# Fdx1 (Adrenodoxin, mitochondrial) in Mus musculus

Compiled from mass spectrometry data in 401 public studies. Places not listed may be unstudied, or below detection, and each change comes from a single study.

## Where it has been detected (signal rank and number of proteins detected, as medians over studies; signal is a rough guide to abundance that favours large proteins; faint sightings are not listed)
- granulosa cells; no. 16 of 3200 (1 study)
- kidney tubules; no. 320 of 6100 (2 studies, 270 to 380)
- Y1 cells; no. 260 of 3400 (1 study)
- hepatocytes; no. 330 of 3600 (6 studies, 60 to 1900)
- ovary; no. 690 of 6900 (2 studies, 40 to 1300)
- primary hepatocytes; no. 670 of 4900 (2 studies, 58 to 1300)
- liver; no. 670 of 4500 (93 studies, middle half 450 to 1100)
- orthotopic ovarian tumor; no. 340 of 930 (1 study)
- hepatoma cells; no. 1000 of 8600 (1 study)
- pancreatic cancer cells; no. 940 of 7100 (1 study)
- renal proximal tubule cells; no. 510 of 2000 (1 study)
- right ventricle; no. 800 of 4800 (4 studies, 450 to 1300)
- left ventricle; no. 870 of 4700 (6 studies, 610 to 1300)
- cardiomyocytes; no. 1100 of 5800 (2 studies, 730 to 1500)
- testis; no. 1200 of 5500 (8 studies, middle half 950 to 2100)
- mast cells; no. 1300 of 6600 (1 study)
- brown adipose tissue; no. 1100 of 4700 (7 studies, 730 to 2100)
- heart infarct border zone; no. 920 of 2900 (1 study)
- heart; no. 1000 of 3600 (27 studies, middle half 750 to 1600)
- kidney glomerulus; no. 1700 of 8800 (1 study)
- subcutaneous white adipose tissue; no. 1500 of 6900 (2 studies, 1000 to 2000)
- intestine; no. 1500 of 6000 (4 studies, 1200 to 1900)
- flexor digitorum brevis muscle; no. 790 of 1700 (1 study)
- intestinal epithelial cells; no. 1700 of 7300 (1 study)
- heart left ventricle; no. 1200 of 3500 (6 studies, 880 to 3500)
- extensor digitorum longus muscle; no. 1200 of 3400 (2 studies, 670 to 1800)
- epididymal white adipose tissue; no. 1700 of 6200 (3 studies, 1400 to 3600)
- kidney; no. 1600 of 5100 (22 studies, middle half 1500 to 2100)
- skeletal muscle fibers; no. 970 of 1800 (1 study)
- soleus muscle; no. 1500 of 4200 (7 studies, 580 to 2500)
- rectus femoris muscle; no. 1200 of 2700 (1 study)
- AML12 cells; no. 1800 of 5800 (2 studies, 980 to 2500)
- IMG microglial cells; no. 2100 of 7700 (2 studies, 1300 to 2900)
- jejunum; no. 2000 of 6700 (2 studies, 1900 to 2000)
- gastrocnemius muscle; no. 1700 of 4700 (2 studies, 1600 to 1700)
- astrocytes; no. 2000 of 6200 (1 study)
- GT1-7 cells; no. 1500 of 3700 (1 study)
- γδT17 cells; no. 2000 of 6100 (1 study)
- aorta; no. 1600 of 4200 (2 studies, 1400 to 1900)
- NSC-34 cells; no. 2000 of 6300 (1 study)
- Ba/F3 cells; no. 2000 of 5700 (1 study)
- circle of Willis; no. 1700 of 4000 (1 study)
- paw skin; no. 2300 of 6900 (2 studies, 1900 to 2700)
- morula; no. 1600 of 3300 (1 study)
- spermatogonia; no. 1900 of 4600 (1 study)
- lung adenocarcinoma cells; no. 2100 of 5500 (1 study)
- Pfa1 cells; no. 1800 of 4100 (1 study)
- glomerulus; no. 1800 of 4100 (4 studies, 1100 to 2300)
- stomach; no. 2600 of 8000 (2 studies, 2500 to 2700)
- BV-2 cells; no. 2400 of 7100 (2 studies, 2400 to 2500)
- sciatic nerve; no. 2400 of 6700 (4 studies, 2000 to 3200)
- quadriceps muscle; no. 1900 of 4200 (2 studies, 1800 to 2100)
- Hepa 1-6 cells; no. 2300 of 6100 (2 studies, 1400 to 3300)
- C2C12 cells; no. 2300 of 6100 (2 studies, 2100 to 2600)
- left atrium; no. 2200 of 5500 (1 study)
- gonadal white adipocytes; no. 2700 of 7600 (1 study)
- alveolar type 2 cells; no. 1900 of 3700 (1 study)
- immortalized bone marrow-derived macrophages; no. 2400 of 6300 (1 study)
- dorsal root ganglion; no. 2700 of 7900 (3 studies, 2200 to 2800)
- C2C12 myotubes; no. 2300 of 5300 (2 studies, 1000 to 3500)
- Th17 cells; no. 2100 of 4600 (2 studies)
- N9 microglia; no. 2500 of 6300 (1 study)
- right atrium; no. 2300 of 5500 (1 study)
- colon epithelial cells; no. 2600 of 6800 (3 studies, 1000 to 4400)
- pancreas; no. 2800 of 7400 (2 studies)
- pancreatic epithelial cells; no. 2400 of 5400 (1 study)
- Purkinje cells; no. 1700 of 2600 (1 study)
- brain endothelial cells; no. 2300 of 4900 (4 studies, 1200 to 3200)
- embryonic stem cells; no. 2600 of 6100 (11 studies, middle half 2200 to 3600)
- thoracic aorta; no. 2900 of 7900 (1 study)
- tibialis anterior muscle; no. 1700 of 2800 (1 study)
- pancreatic islets; no. 2800 of 7200 (4 studies, 2700 to 3900)
- lung; no. 2500 of 5700 (13 studies, middle half 1800 to 2900)
- BMA3.1A7 cells; no. 2500 of 5500 (1 study)
- muscle; no. 2100 of 3500 (2 studies, 2000 to 2100)
- cardiac outflow tract; no. 2700 of 6200 (1 study)
- skeletal muscle; no. 2000 of 3300 (11 studies, middle half 1500 to 2300)
- embryonic fibroblasts; no. 2800 of 6500 (12 studies, middle half 2500 to 3500)
- NIH-3T3 cells; no. 2800 of 6200 (4 studies, 1100 to 3100)
- cortical astrocytes; no. 2900 of 6500 (1 study)
- colon; no. 3400 of 8800 (3 studies, 2700 to 7000)
- prostate; no. 2000 of 3100 (2 studies, 2000 to 2100)
- spinal cord; no. 2700 of 5400 (2 studies, 1800 to 3700)
- splenic red pulp macrophages; no. 3000 of 6400 (1 study)
- full-grown oocytes; no. 2200 of 3400 (1 study)
- lung tumor; no. 2800 of 5500 (1 study)
- activated splenocytes; no. 2700 of 5000 (1 study)
- small cell lung cancer cells; no. 2900 of 5700 (1 study)
- J774A.1 cells; no. 2900 of 5900 (1 study)
- intestinal crypts; no. 2400 of 4100 (1 study)
- muscle-tendon junction; no. 2300 of 3400 (1 study)
- submandibular gland; no. 2400 of 3600 (1 study)
- intestinal organoids; no. 2900 of 5300 (2 studies, 2900 to 3000)
- gastric epithelial cells; no. 2700 of 4400 (1 study)
- T cells; no. 3500 of 7400 (1 study)
- colon (Mus musculus with Citrobacter rodentium); no. 2800 of 4700 (1 study)
- RAW264.7 cells; no. 2900 of 5300 (3 studies, 2200 to 3300)
- pancreatic cancer organoids; no. 2900 of 5100 (1 study)
- adipose tissue; no. 3300 of 6500 (1 study)
- late 1-cell embryo; no. 3000 of 5200 (2 studies, 2800 to 3100)
- cytotoxic T cells; no. 3300 of 6400 (4 studies, 3300 to 3500)
- microglia; no. 3300 of 6300 (3 studies, 3000 to 3500)
- sperm; no. 2800 of 4600 (2 studies, 2800 to 2900)
- colon epithelium (Mus musculus with Citrobacter rodentium); no. 3300 of 6300 (1 study)
- CD8+ T cells; no. 3500 of 6800 (8 studies, middle half 3100 to 3600)
- late 2-cell embryo; no. 3100 of 5200 (2 studies, 2900 to 3200)
- mIMCD3 cells; no. 3200 of 5400 (1 study)
- MII oocytes; no. 3100 of 5200 (2 studies, 3000 to 3300)
- cecum; no. 2800 of 4200 (1 study)
- MEF cells; no. 3100 of 5100 (1 study)
- CGR8 cells; no. 3400 of 6000 (1 study)
- primary neurons; no. 4300 of 9200 (1 study)
- thymus; no. 4000 of 7900 (2 studies, 3600 to 4400)
- diaphragm; no. 3600 of 6100 (1 study)
- cerebral cortex; no. 3700 of 6500 (2 studies, 3600 to 3800)
- CD4+ T cells; no. 3800 of 7100 (5 studies, 3100 to 4200)
- Th2 cells; no. 3900 of 7200 (2 studies, 3100 to 4600)
- peritoneal macrophages; no. 3800 of 6800 (1 study)
- Paneth cells; no. 3100 of 4600 (1 study)
- cortical neurons; no. 3600 of 6000 (3 studies, 2900 to 4200)
- somites; no. 4000 of 7500 (1 study)
- lung fibroblasts; no. 4000 of 7100 (1 study)
- fibroblasts; no. 4200 of 7900 (1 study)
- cerebellum; no. 3500 of 5500 (1 study)
- blood progenitor cells; no. 4300 of 8300 (1 study)
- hippocampus; no. 3300 of 4800 (3 studies, 2900 to 4200)
- primary myoblasts; no. 3400 of 5000 (2 studies, 2700 to 4100)
- LLC cells; no. 3600 of 5500 (1 study)
- anterior presomitic mesoderm; no. 4200 of 7500 (1 study)
- lymph node T cells; no. 4000 of 7000 (1 study)
- spinal cord neural stem cells; no. 3600 of 5400 (1 study)
- retina; no. 4100 of 6900 (2 studies, 3900 to 4200)
- LM3 cells; no. 3800 of 5800 (1 study)
- spleen; no. 4500 of 8200 (4 studies, 3100 to 4700)
- brain; no. 4100 of 6700 (10 studies, middle half 3100 to 4400)
- subcutaneous adipose tissue; no. 4700 of 8700 (1 study)
- posterior presomitic mesoderm; no. 4400 of 7400 (1 study)
- visceral adipose tissue; no. 4800 of 8700 (1 study)
- forebrain; no. 4500 of 7600 (1 study)
- striatum; no. 4800 of 8300 (2 studies, 4200 to 5300)
- hematopoietic progenitor cells; no. 4300 of 6600 (1 study)
- small intestine; no. 4400 of 6900 (1 study)
- bone marrow-derived macrophages; no. 4300 of 6500 (3 studies, 4200 to 4800)
- thalamus; no. 5100 of 8800 (1 study)
- mammary xenograft tumor (Homo sapiens with Mus musculus); no. 5500 of 8300 (1 study)
- spinal cord stem cell cultures; no. 5400 of 7700 (1 study)
- spinal cord macrophages; no. 5700 of 8400 (1 study)

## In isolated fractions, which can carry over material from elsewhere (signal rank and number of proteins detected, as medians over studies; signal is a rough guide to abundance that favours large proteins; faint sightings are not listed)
- liver, mitochondria; no. 210 of 1800 (8 studies, middle half 140 to 400)
- mesothelial cells, membranes; no. 430 of 6000 (1 study)
- brown adipocytes, mitochondria; no. 340 of 3200 (1 study)
- small intestinal epithelial cells, membranes; no. 640 of 6400 (1 study)
- primary hepatocytes, culture medium; no. 470 of 2900 (1 study)
- heart, mitochondria; no. 340 of 1300 (3 studies, 140 to 500)
- kidney, mitochondria; no. 370 of 1600 (1 study)
- liver, membranes; no. 560 of 3500 (1 study)
- liver, nuclear extract; no. 810 of 6500 (1 study)
- primary hepatocytes, insoluble fraction; no. 520 of 2200 (1 study)
- bone marrow, membranes; no. 1400 of 8500 (1 study)
- liver, cytoplasm; no. 1300 of 6600 (1 study)
- brown adipose tissue, mitochondria; no. 1100 of 4300 (1 study)
- kidney, nuclear extract; no. 1500 of 7200 (1 study)
- brain microvessels, microvascular fragments; no. 2300 of 9100 (1 study)
- C2C12 cells, cytoplasm; no. 2100 of 6900 (1 study)

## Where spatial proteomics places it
- mitochondrion; liver

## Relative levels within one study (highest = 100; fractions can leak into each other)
- left ventricle 100, right ventricle 74, left atrium 24, right atrium 20
- liver 100, kidney 28, brain 10
- kidney 100, lung 49
- BV-2 cells 100, microglia 13
- liver 100, kidney 32, brain 12
- fractions of 4T1 cells: motile vesicles 100, blebbisomes 27

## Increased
- primary B cells from mouse lymph nodes; activated vs naive: quantified only in Activated control (n=3)
- CD19+ B cells sorted from lymph nodes of adult C57BL/6 mice; LPS and IL-4 (24 h) vs naive: 2× (n=3)
- bone marrow-derived macrophages differentiated in vitro with M-CSF from C57BL/6J mice; LPS (10 ng/ml, 24 h) vs untreated: 1.6× (n=4)
- brain of C57BL/6J mice; 4 weeks vs 1 week of age: 1.9× (n=9)
- crude mitochondrial fraction from brown adipose tissue of adult mice; cold (6 °C) for 24 h vs thermoneutrality (30 °C): 1.8× (n=3)
- crude mitochondrial fraction from brown adipose tissue of adult mice; cold (6 °C) for 3 days vs thermoneutrality (30 °C): 2.6× (n=3)
- crude mitochondrial fraction from brown adipose tissue of adult mice; cold (6 °C) for 7 days vs thermoneutrality (30 °C): 2.5× (n=3)
- primary CD4+ T cells from mice transduced with an empty vector; CD3/CD28 activation for 48 h vs non-stimulated, empty vector: 1.6× (n=4)
- immortalized mouse embryonic fibroblasts; Clpp knockout vs control, both with non-targeting siRNA: quantified only in CLPP KO (n=3)
- immortalized mouse embryonic fibroblasts; Lonp1 siRNA knockdown (48 h) vs non-targeting siRNA: quantified only in LONP1 KD (n=3)
- immortalized mouse embryonic fibroblasts; Clpp knockout plus Lonp1 knockdown vs control: quantified only in CLPP KO + LONP1 KD (n=3)
- mouse embryonic fibroblasts; CLPP siRNA vs non-targeting control siRNA: 1.5× (n=4)
- ultrapure mitochondria isolated from hearts of 17-week-old mice; Ssbp1 knockout vs control: 1.4× (n=5)
- immortalized mouse macrophages with CRISPR MARCKS knockout; LPS (6 h) vs untreated, in MARCKS knockout cells: 2.9× (n=3)
- immortalized mouse macrophages with CRISPR MARCKS knockout; LPS (24 h) vs untreated, in MARCKS knockout cells: 2.2× (n=3)
- inguinal white adipose tissue of adult male C57BL/6J mice; high-fat diet-induced obesity vs chow-fed control: 1.7× (n=5)
- kidney of C57BL/6J mice; 4 weeks vs 1 week of age: 2.5× (n=10)
- liver of male C57BL/6 mice; NPLC0393 vs no NPLC0393, both with CCl4: 1.4× (n=3)
- liver of C57BL/6J mice; 4 weeks vs 1 week of age: 3.8× (n=10)
- cultured primary mouse mast cells; IL-4 vs untreated: 2× (n=4)
- cultured primary mouse mast cells; IL-4 and IL-33 vs untreated: 2.1× (n=4)
- cultured primary mouse mast cells; IgE, IL-4 and IL-33 vs untreated: 1.7× (n=4)
- YFP-high sorted Purkinje neurons of mice; Mfn2 knockout vs control, at 8 weeks: 2× (n=3)
- back skin of adult mice; zileuton vs vehicle gel, both with imiquimod: 1.6× (n=6)
- subcutaneous white adipose tissue of male C57BL/6J mice; cold (5 °C) vs thermoneutral (30 °C), 3 weeks: 2.6× (n=5)
- testis of 11-month-old male mice; human aromatase overexpression (AROM+) vs wild type: 3.4× (n=3)

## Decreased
- C2C12 mouse myotubes; sorafenib vs DMSO: 1.6× (n=3)
- cultured Kras-driven mouse cancer cells (PMXS vector control line); 24 h starvation vs untreated: 1.5× (n=3)
- activated OT-1 CD8 T cells expanded in culture from mouse lymph nodes, fixed and sorted by cell cycle phase; G2 and M phase vs late G1 phase: 1.6× (n=3)
- EpCAM+ colonic epithelial cells sorted from distal colon of C57BL/6 mice; wild-type C. rodentium-attached cells (6 dpi) vs uninfected: 1.3× (n=3)
- EpCAM+ colonic epithelial cells sorted from distal colon of C57BL/6 mice; CRM12 C. rodentium-attached cells (6 dpi) vs uninfected: 1.3× (n=3)
- cultured early preimplantation embryos of mice; cycloheximide (12 h) vs untreated (12 h): quantified only in Control 12 h (n=2)
- mouse embryonic stem cells (E14TG2a) differentiated towards epiblast-like cells; 48 h of epiblast-like cell induction vs untreated: 2.2× (n=4)
- mouse embryonic stem cells (E14TG2a) differentiated towards epiblast-like cells; 72 h of epiblast-like cell induction vs untreated: 1.7× (n=4)
- female 1.8 XX mouse embryonic stem cells; XO vs XX wild type: 1.6× (n=6)
- mouse embryonic stem cell-derived gastruloids; 96 h vs 0 h: 1.7× (n=3)
- kidney of adult mice; unilateral ureteral obstruction vs sham operation: quantified only in Sham (n=5)
- mitochondria isolated from liver of adult C3H/HeJ mice; DEN-induced tumor vs saline-treated liver: 2.3× (n=8)
- mitochondria isolated from liver of adult C3H/HeJ mice; DEN-induced tumor vs nontumor tissue of DEN-treated mice: 2.7× (n=9)
- liver of C57BL/6N-background mice; Apc/Smad4 intestinal cancer cachexia vs wild-type littermates, males: 1.5× (n=2)
- liver of BALB/c nude mice; SEKI melanoma xenograft cachexia vs tumour-free controls, females: 1.5× (n=2)
- liver of BALB/c nude mice; SEKI melanoma xenograft cachexia vs tumour-free controls, males: 1.7× (n=2)
- liver of mice; CDAHFD vs regular chow: 1.5× (n=6)
- liver of male C57BL/6 mice; CCl4 vs olive oil control: 2.1× (n=3)
- liver of LAP-tTA/tetO-MYC mice; MYC-driven hepatocellular carcinoma (MYC on) vs normal liver (MYC off): 2.7× (n=9)
- cytoplasmic fraction of livers from 3-month-old C57BL/6 mice; hepatocyte-specific Atg7 knockout vs control: 1.6×
- liver of mice; long-acting glucagon analogue vs vehicle, chow diet: 1.7× (n=4)
- liver of male FAAH S268D mice fed a high-fat/sugar/cholesterol diet; siFatp5 vs vehicle, in FAAH S268D mice: 1.8× (n=4)
- quiescent primary lung fibroblasts from mice, grown to confluence in culture; 450 mOsm/l medium vs 350 mOsm/l control, both at 37 °C: 1.5× (n=2)
- right ventricle of mice; Pkp2 conditional knockout vs control: 1.5× (n=5)
- sorted male germ cells from mouse testis; zygotene vs leptotene spermatocytes: quantified only in Leptotene (n=3)
- visceral white adipose tissue of adult male C57BL/6 mice; high-fat diet vs control diet: 2.1× (n=6)
- visceral white adipose tissue of adult male C57BL/6 mice; high-fat diet in low responders vs control diet: 1.8× (n=6)

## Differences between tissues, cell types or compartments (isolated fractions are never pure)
- extracellular vesicles from mouse 4T1 breast cancer cells; MoVes vs small EVs: quantified only in MoVes (n=3)
- Mus musculus; dorsal spinal cord vs dorsal root ganglia: 1.9× lower (n=6)
- Mus musculus mitochondria; heart vs brown adipose tissue: 2.3× lower (n=5)
- Mus musculus mitochondria; heart vs skeletal muscle mitochondria, fed: 2.4× higher (n=5)
- Mus musculus; kidney vs brain: 2.8× higher (n=2)
- Mus musculus; kidney vs brain: 2.6× higher (n=2)
- Mus musculus nuclear extract; kidney vs liver, ZT4: 2.2× lower (n=3)
- Mus musculus nuclear extract; kidney vs liver, ZT10: 3.9× lower (n=3)
- heart tissue of mice; left atrium vs left ventricle: 4× lower (n=3)
- Mus musculus mitochondria; liver vs heart: 6.4× higher (n=5)
- hepatocytes sorted by CD73 and E-cadherin from mouse liver; lobule layer 8 vs lobule layer 1: 2.3× lower (n=5)
- Mus musculus; liver vs brain: 10× higher (n=2)
- Mus musculus; liver vs brain: 8× higher (n=2)
- Mus musculus; lung vs kidney: 2.2× lower (n=3)
- Mus musculus nuclear extract; lung vs liver, ZT7: 3.5× lower (n=3)
- Mus musculus nuclear extract; lung vs liver, ZT10: 9.1× lower (n=3)
- heart tissue of mice; right atrium vs right ventricle: 3.3× lower (n=3)
- Mus musculus; epithelial cell-enriched fraction vs whole jejunum tissue: 1.7× higher (n=9)

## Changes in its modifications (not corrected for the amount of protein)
- S181 phosphorylation (P46656): mouse 3T3-L1 adipocytes differentiated in culture; dexamethasone vs untreated, both insulin-stimulated: 5× higher (n=4)
- S181 phosphorylation (P46656): mouse 3T3-L1 adipocytes differentiated in culture; dexamethasone vs untreated, both unstimulated: 6.5× higher (n=4)
- S67 phosphorylation (P46656): quiescent primary lung fibroblasts from mice, grown to confluence in culture; 32 °C vs 37 °C, both in 350 mOsm/l medium: 1.9× higher (n=2)